**C-type lectin domain family 2 member I (Clec2i), Mus musculus**

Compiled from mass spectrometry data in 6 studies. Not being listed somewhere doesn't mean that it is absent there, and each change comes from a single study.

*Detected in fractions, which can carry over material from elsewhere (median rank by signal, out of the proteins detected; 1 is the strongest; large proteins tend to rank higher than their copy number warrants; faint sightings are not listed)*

• M1 myeloid leukemia cells, cell surface — rank 100 of 800 (1 study)
• bone marrow, membranes — rank 2300 of 8900 (1 study)

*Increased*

• anti-CD40 + IL-4 (40 h) vs naive, in B cells purified from lymph nodes of adult C57BL/6 mice: 2.1-fold (n=3)
• anti-IgM (40 h) vs naive, in B cells purified from lymph nodes of adult C57BL/6 mice: 4.5-fold (n=3)
• anti-IgM + anti-CD40 (40 h) vs naive, in B cells purified from lymph nodes of adult C57BL/6 mice: 2.5-fold (n=3)
• anti-IgM + anti-CD40 + IL-4 (40 h) vs naive, in B cells purified from lymph nodes of adult C57BL/6 mice: 6.7-fold (n=3)
• anti-IgM + IL-4 (40 h) vs naive, in B cells purified from lymph nodes of adult C57BL/6 mice: 9.9-fold (n=3)
• methyl beta-cyclodextrin (24 h) vs vehicle, in membrane fraction of bone marrow cells from INR leukemic mice cultured ex vivo: 1.6-fold (n=3)
• hypoxia vs normoxia, wild type, in murine T cells: 3.8-fold (n=4)

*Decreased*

• TLR9 ligand added vs none, in wild-type B cells stimulated with anti-IgM and anti-CD40, in splenic CD23+ B cells from mice, purified and stimulated in vitro: 1.3-fold (n=4)
• TLR9 ligand added vs none, in Rock1 knockout B cells stimulated with anti-IgM and anti-CD40, in splenic CD23+ B cells from mice, purified and stimulated in vitro: 1.5-fold (n=4)
• Compound 27 Elovl1 inhibitor (7 days) vs vehicle, in membrane fraction of bone marrow cells from INR leukemic mice co-cultured with bone marrow endothelial cells: 1.9-fold (n=3)

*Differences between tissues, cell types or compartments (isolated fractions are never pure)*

• TIS vs parental cell lysate, in Mus musculus T-cell blasts: quantified only in CD8 TIS (n=3)
• exosomes vs parental cell lysate, in Mus musculus T-cell blasts: quantified only in CD8 exosomes (n=3)